== acs-2, Fatty Acid CoA Synthetase family in Caenorhabditis elegans ==

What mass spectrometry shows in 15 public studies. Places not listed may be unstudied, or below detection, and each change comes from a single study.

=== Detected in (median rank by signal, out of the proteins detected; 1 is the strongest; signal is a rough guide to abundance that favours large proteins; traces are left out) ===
- young adult	#670 of 4900 (1 study)
- whole worm	#900 of 1400 (1 study)
- whole organism	#1500 of 3800 (3 studies, 1100 to 1900)
- whole body	#2200 of 5000 (2 studies, 2200 to 2300)
- whole animal	#2000 of 3300 (2 studies, 1000 to 3000)

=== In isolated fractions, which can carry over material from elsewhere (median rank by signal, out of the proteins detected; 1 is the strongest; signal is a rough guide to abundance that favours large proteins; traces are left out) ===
- whole-animal lysate, insoluble fraction	#320 of 2700 (1 study)
- whole-animal lysate, soluble fraction	#760 of 4000 (1 study)
- whole animal, insoluble fraction	#910 of 3900 (1 study)

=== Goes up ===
- whole adult Caenorhabditis elegans worms fed E. coli HT115; tif-1A RNAi vs control RNAi at adult day 12: 2.4x (n=5)
- whole adult Caenorhabditis elegans worms fed E. coli HT115; adult day 12 vs adult day 2, both control RNAi: 2.9x (n=5)
- whole 4-day-old adult Caenorhabditis elegans EG1285 unc-47p::GFP GABAergic reporter worms; 200 µg/mL silica nanoparticles vs water mock control: 3.5x (n=6)
- whole wild-type Caenorhabditis elegans worms grown on E. coli; metformin (100 mM) vs untreated, in wild-type worms: 2.2x (n=3)

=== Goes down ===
- insoluble protein aggregates from Caenorhabditis elegans; day 6 vs day 0, wild type: 3.9x (n=3)
- whole Caenorhabditis elegans worms; ufd-3 mutant vs wild type: 3.3x (n=3)
- soluble fraction of lysate from non-synchronized hsp-17 deletion Caenorhabditis elegans heated at 37 °C; added Sip1 vs no added chaperone: 1.5x (n=4)
- whole adult C. elegans worms; day 5 vs day 1 of adulthood, wild type: 2.3x (n=4)
- whole day-5 adult Caenorhabditis elegans (smg-1 background strain PD8120) grown at 25°C; D76N β2-microglobulin expression vs control strain: 2.5x (n=3)

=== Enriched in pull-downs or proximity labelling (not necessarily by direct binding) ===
- GFP-Trap pull-downs from Caenorhabditis elegans; GCN-1 pull-down vs N2 control: quantified only in GCN-1 IP (n=3)
- anti-RFP pull-downs from gravid adult Caenorhabditis elegans; mCherry::DRSH-1 pull-down vs wild-type control pull-down: 12x (n=4)